# Homo sapiens HLA-H – Putative HLA class I histocompatibility antigen, alpha chain H

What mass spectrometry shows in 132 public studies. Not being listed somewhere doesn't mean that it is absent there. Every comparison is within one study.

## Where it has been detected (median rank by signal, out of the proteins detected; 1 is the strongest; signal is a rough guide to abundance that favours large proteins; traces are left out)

* thrombus; #380 of 1200 (1 study)
* ovarian tumor; #1000 of 8900 (1 study)
* PNT1A cells; #940 of 5300 (1 study)
* induced hepatocytes; #1000 of 5900 (1 study)
* DKFZ-BT66 cells; #1200 of 5700 (1 study)
* THP-1 cells (Homo sapiens with Mycobacterium marinum); #890 of 3100 (1 study)
* cerebrospinal fluid; #650 of 1300 (2 studies, 540 to 750)
* AMO-1 cells; #1400 of 5300 (1 study)
* dermal fibroblasts; #1800 of 6400 (3 studies, 1300 to 3300)
* colorectal tumor; #2100 of 8000 (2 studies, 170 to 4000)
* breast; #800 of 1200 (1 study)
* BT40 cells; #1600 of 4600 (1 study)
* oral squamous cell carcinoma; #1600 of 4600 (1 study)
* MEL202 R625G-DEG cells; #2100 of 7900 (1 study)
* mesenchymal stem cells; #1400 of 3300 (1 study)
* decidua; #1100 of 1900 (1 study)
* aortic valve; #1500 of 3800 (1 study)
* monocyte-derived macrophages; #1700 of 5000 (4 studies, 390 to 3200)
* pelvis; #1900 of 5400 (1 study)
* astrocytes (Homo sapiens with Human immunodeficiency virus 1 with Severe acute respiratory syndrome coronavirus 2); #1900 of 5600 (1 study)
* astrocytes (Homo sapiens with Severe acute respiratory syndrome coronavirus 2); #2000 of 5600 (1 study)
* head and neck squamous cell carcinoma tumor; #2600 of 9200 (1 study)
* T cells; #1900 of 4900 (2 studies, 1700 to 2100)
* pericytes (Homo sapiens with Human immunodeficiency virus 1 with Severe acute respiratory syndrome coronavirus 2); #2200 of 6500 (1 study)
* LPS141 cells; #2300 of 6600 (1 study)
* blood neutrophils; #1800 of 4000 (5 studies, 540 to 3400)
* pancreatic cancer cell lines; #1700 of 3500 (1 study)
* lymphoma cell lines; #2800 of 9100 (1 study)
* OECM-1 cells; #2400 of 6700 (1 study)
* pericytes (Homo sapiens with Severe acute respiratory syndrome coronavirus 2); #2400 of 6500 (1 study)
* SCC13 cells; #2000 of 4400 (1 study)
* CaOV3 cells; #2300 of 5000 (1 study)
* MV4-11 cells; #2700 of 6900 (2 studies, 2700 to 2800)
* SeAx cells; #2000 of 3500 (1 study)
* endothelial colony forming cells; #3000 of 8300 (1 study)
* CD8+ CAR-T cells; #2700 of 6400 (1 study)
* MDA-MB-231 cells; #3300 of 9300 (3 studies, 2000 to 4700)
* skull bone marrow; #2200 of 4300 (1 study)
* umbilical vein endothelial cells; #2700 of 5900 (2 studies, 2000 to 3400)
* meibomian gland carcinoma cells; #2100 of 3800 (1 study)
* CD8+ T cell clones; #1900 of 2800 (1 study)
* testis; #2700 of 5700 (1 study)
* DKFZ-BT40 cells; #2700 of 5600 (1 study)
* pelvis bone marrow; #2700 of 5500 (1 study)
* pericytes; #3000 of 6500 (1 study)
* NCI-H838 cells; #2100 of 3100 (1 study)
* A549 cells (Homo sapiens with Influenza A virus); #3500 of 8800 (2 studies, 2000 to 5000)
* vertebra; #2900 of 5700 (1 study)
* A549 cells; #3000 of 5700 (7 studies, 1000 to 4300)
* myotubes; #2700 of 4800 (1 study)
* mobilized peripheral blood CD34+ cells; #3600 of 8300 (1 study)
* MelJuso cells; #2400 of 3400 (1 study)
* AGS cells; #2900 of 5200 (2 studies, 2800 to 3100)
* MIA PaCa-2 cells; #2900 of 5100 (3 studies, 1100 to 4800)
* cancer-associated fibroblasts; #3300 of 6400 (1 study)
* PANC-1 cells; #3600 of 7200 (2 studies, 3200 to 3900)
* RKO cells; #3100 of 5200 (1 study)
* sperm; #3500 of 6800 (2 studies, 3000 to 4000)
* patient-derived tumoroids; #3500 of 6600 (1 study)
* astrocytes; #3300 of 5600 (1 study)
* iPS cells; #2900 of 4300 (1 study)
* tumor pericytes; #3400 of 5600 (1 study)
* Capan-2 cells; #3200 of 4900 (1 study)
* AC16 cells; #3700 of 6500 (2 studies, 3200 to 4200)
* A375 cells; #3500 of 5500 (3 studies, 2200 to 4300)
* pancreatic cancer cells; #3800 of 6300 (1 study)
* HUVEC; #3700 of 5700 (2 studies, 1300 to 6000)
* leukemic stem/progenitor cells; #4400 of 7800 (1 study)
* HAP1 cells; #4400 of 7800 (2 studies, 4100 to 4700)
* PSN1 cells; #4700 of 8900 (1 study)
* fibroblasts; #4400 of 7600 (1 study)
* vertebra bone marrow; #3800 of 5400 (1 study)
* HT-29 cells; #5000 of 9400 (2 studies, 4100 to 5800)
* placenta barrier model; #4600 of 7000 (1 study)
* HepG2 cells; #5100 of 8200 (6 studies, 800 to 6300)
* pancreatic tumor; #5300 of 7600 (1 study)

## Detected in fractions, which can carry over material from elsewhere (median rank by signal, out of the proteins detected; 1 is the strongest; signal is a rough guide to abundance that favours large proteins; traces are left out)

* T cells, extracellular vesicles; #100 of 560 (1 study)
* AMO-1 cells, cell surface; #480 of 3400 (1 study)
* Jurkat cells, extracellular vesicles; #400 of 1600 (1 study)
* pancreatic cancer cell lines, culture medium; #480 of 1800 (1 study)
* blood plasma, depleted of abundant proteins; #630 of 2900 (2 studies, 240 to 1000)
* ascites, extracellular vesicles; #650 of 2900 (1 study)
* engineered vascular tissue, soluble extract; #2200 of 8100 (1 study)

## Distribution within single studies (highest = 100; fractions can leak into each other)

* hCMEC/D3 cells plasma membrane 100, HBMEC/ciB cells plasma membrane 68, hCMEC/D3 cells crude membranes 67, HBMEC/ciB cells crude membranes 45
* SK-MEL-3 cells 100, RPMI-7951 cells 48, SK-MEL-1 cells 20, SH-4 cells 18, down to G-361 cells 6
* LPS141 cells 100
* GIN31 cells 100, GIN8 cells 56, GIN28 cells 27, astrocytes 19
* GIN8 cells membranes 100, GIN31 cells membranes 81, GIN28 cells membranes 22, astrocytes membranes 11
* CaOV3 cells 100, A2780 cells 20, SK-OV-3 cells 14, JHOC-5 cells 11
* NOMO-1 cells 100, MOLM-16 cells 23, K562 cells 2
* fractions of MDA-MB-231 cells: motile vesicles 100, blebbisomes 63, large extracellular vesicles 31, small extracellular vesicles 10

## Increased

* gemcitabine (20 nM, 24 h) vs untreated, in human A375 melanoma cells: 1.9-fold (n=3)
* influenza A virus infection (18 h) vs mock, in human A549 cells: 1.8-fold (n=3)
* osteogenic induction for 14 days vs growth medium (day 0), mock control cells, in human ASC/TERT1 adipose-derived mesenchymal stem cells carrying an empty vector: 3.1-fold (n=3)
* SARS-CoV-2 infection vs mock, in primary human brain astrocytes cultured from healthy cortical tissue: 3.1-fold (n=3)
* HIV-1 and SARS-CoV-2 co-infection vs mock, in primary human brain astrocytes cultured from healthy cortical tissue: 3.2-fold (n=3)
* STM METTL3 inhibitor vs DMSO, in cultured human cells: 1.5-fold (n=4)
* rosiglitazone vs solvent control, in adipocytes differentiated in culture from stromal vascular fraction cells of human subcutaneous adipose tissue: 2.8-fold (n=7)
* 10 uM niclosamide vs DMSO, in human foreskin fibroblasts (HFF): 2.1-fold (n=3, technical repeats)
* IFNγ vs untreated, in human HAP1 wild-type cells: 5.2-fold (n=3)
* IFNγ vs untreated, in TAP2 knockout cells, in human HAP1 TAP2 knockout cells: 4.2-fold (n=3)
* venetoclax-azacitidine resistant subline vs parental, in human HL-60 acute myeloid leukemia cells: 3.1-fold (n=4)
* sodium butyrate (0.5 mM, 5 days) vs undifferentiated, in human HL-60 clone 15 cells: 7.4-fold (n=4)
* sodium butyrate plus IL-5 (5 days) vs undifferentiated, in human HL-60 clone 15 cells: 6.5-fold (n=4)
* passage 0 vs day 17 of differentiation, in human induced pluripotent stem cells differentiated into keratinocytes in culture: 1.9-fold (n=5)
* severe alcohol-related hepatitis vs healthy liver, in RIPA-soluble protein fraction of human liver tissue: 2.4-fold (n=11)
* alcohol-related cirrhosis vs healthy liver, in RIPA-soluble protein fraction of human liver tissue: 1.6-fold (n=11)
* 10 nM R1881 vs ethanol vehicle, in human LNCaP cells grown in charcoal-stripped serum medium: 2.4-fold (n=3)
* IGF1 supplementation vs none, day 3 of differentiation, in primary human myotubes differentiated in culture from skeletal muscle myoblasts in serum-free medium: 1.7-fold (n=4)
* IGF1 supplementation vs none, day 5 of differentiation, in primary human myotubes differentiated in culture from skeletal muscle myoblasts in serum-free medium: 2.1-fold (n=4)
* EZH2 inhibitor vs DMSO, in human OCI-Ly18 diffuse large B cell lymphoma cells: 2.3-fold (n=4)
* DOT1L inhibitor plus EZH2 inhibitor vs DMSO, in human OCI-Ly18 diffuse large B cell lymphoma cells: 2-fold (n=4)
* PRLX-93936 (500 nM, 10 h) vs DMSO, in human PANC-1 pancreatic cancer cells: 1.5-fold (n=3)
* long-term zinc treatment vs untreated, in human PC-3 prostate cancer cells: 1.6-fold (n=3)
* IFNγ priming vs no priming, both infected with EPEC-0 for 2 h, in human SNU-C5 colorectal cancer cells: 4.5-fold (n=2)
* IFNγ priming vs no priming, both infected with EPEC-1 for 2 h, in human SNU-C5 colorectal cancer cells: 3.3-fold (n=2)
* EZH2 inhibitor vs DMSO, in human SU-DHL-6 diffuse large B cell lymphoma cells: 1.5-fold (n=4)
* Sertoli cell only syndrome vs obstructive azoospermia with normal spermatogenesis, in formalin-fixed paraffin-embedded testis biopsies from men with azoospermia: 27-fold (n=9)
* tRNALeu(TAA) transfection vs no tRNA, both with 100 nM camptothecin, in human TOV-112D ovarian cancer cells treated with transfection reagent: 7.6-fold (n=3)
* temozolomide for 3 days vs untreated, in human U251 glioblastoma cells under continuous temozolomide treatment: 1.7-fold (n=5)
* temozolomide for 10 days vs untreated, in human U251 glioblastoma cells under continuous temozolomide treatment: 1.9-fold (n=5)
* temozolomide for 13 days vs untreated, in human U251 glioblastoma cells under continuous temozolomide treatment: 2.3-fold (n=5)
* temozolomide for 21 days vs untreated, in human U251 glioblastoma cells under continuous temozolomide treatment: 2-fold (n=5)

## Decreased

* SARS-CoV-2 infection (24 h) vs mock, in human Calu-3 cells: 1.4-fold (n=3)
* iPSC 201B7 vs parental dermal fibroblasts, in human induced pluripotent stem cells 201B7 vs human dermal fibroblasts HDF1388 in culture: 2.5-fold (n=3)
* TR-57 (150 nM, 48 h) vs DMSO vehicle, in human MDA-MB-231 triple-negative breast cancer cells: 1.6-fold (n=11)
* TBXT-inhibiting DARPin D4 vs control DARPin E3_5, both with non-targeting sgRNA, in human UM-Chor1 chordoma cells expressing Cas9: 2.7-fold (n=3)
* TBXT-inhibiting DARPin D4 vs control DARPin E3_5, both with IGFBP3 knockout, in human UM-Chor1 chordoma cells expressing Cas9: 2.5-fold (n=3)

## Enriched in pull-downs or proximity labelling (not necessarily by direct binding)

* CD9-TurboID vs cytosolic TurboID, 240 min biotin, in streptavidin pull-downs of biotinylated proteins from CD9-knockout human A549 lung epithelial cells: quantified only in CD9 uninfected 240 min (n=3)
* biotin vs no biotin in MyrPalm-BirA* cells, in streptavidin pull-downs from human cells expressing MyrPalm-BirA*: 8.5-fold (n=4)
* MyrPalm-BirA* with biotin vs non-targeted BirA*, in streptavidin pull-downs from human cells expressing MyrPalm-BirA* vs streptavidin pull-downs from human cells expressing BirA*: quantified only in MyrPalm plus biotin (n=3)
* biotin vs no biotin in MyrPalm-BirA* cells, in streptavidin pull-downs from sucrose-gradient fractions of human cells expressing MyrPalm-BirA*: quantified only in MyrPalm plus biotin (n=3)
* MyrPalm-BirA* with biotin vs non-targeted BirA*, in streptavidin pull-downs from sucrose-gradient fractions of human cells expressing MyrPalm-BirA* vs streptavidin pull-downs from sucrose-gradient fractions of human cells expressing BirA*: quantified only in MyrPalm plus biotin (n=2)
* biotin-labelled surface pull-down vs no-biotin control, in surface-biotinylated proteins from human NCH82 glioblastoma cells: quantified only in NCH82 biotin (n=3)
* 673A-Ald probe pull-down vs DMSO no-probe control, in streptavidin pull-downs from human cells with doxycycline-induced NRAS Q61R expression after 14 days of senescence induction: quantified only in 673A-Ald probe (n=4)
* 673A-MA probe pull-down vs DMSO no-probe control, in streptavidin pull-downs from human cells with doxycycline-induced NRAS Q61R expression after 14 days of senescence induction: quantified only in 673A-MA probe (n=4)
* endocytosed biotinylated capture vs control capture, hypoxia, in streptavidin pull-downs from patient-derived glioblastoma culture U3047MG: quantified only in Endocytosed hypoxia (n=3)
* biotin-labelled surface pull-down vs no-biotin control, in surface-biotinylated proteins from human U-87 MG glioblastoma cells: quantified only in U87 biotin (n=3)
* surface-biotinylated capture vs control capture, hypoxia, in streptavidin pull-downs from human U87MG glioma cells: quantified only in Surface hypoxia (n=3)
* endocytosed biotinylated capture vs control capture, hypoxia, in streptavidin pull-downs from human U87MG glioma cells: quantified only in Endocytosed hypoxia (n=3)

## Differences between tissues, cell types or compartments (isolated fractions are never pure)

* isolated cerebral vessels vs bulk cortical tissue, in cortical brain tissue of healthy adult humans: 30-fold higher (n=4)
* plasma membrane vs crude membrane in HBMEC/ciB cells, in Homo sapiens HBMEC/ciB cells: 1.5-fold higher (n=3)
* immortalized HCMEC/D3 cells vs primary HBMVEC, in Homo sapiens: 1.7-fold lower (n=3)
* KURAMOCHI vs CAOV3 cells, in Homo sapiens: quantified only in CAOV3 (n=6)
* MoVes vs small EVs, in extracellular vesicles from human MDA-MB-231 breast cancer cells: 10-fold higher (n=3)
* skull vs pelvis, in Homo sapiens: 1.9-fold lower (n=15)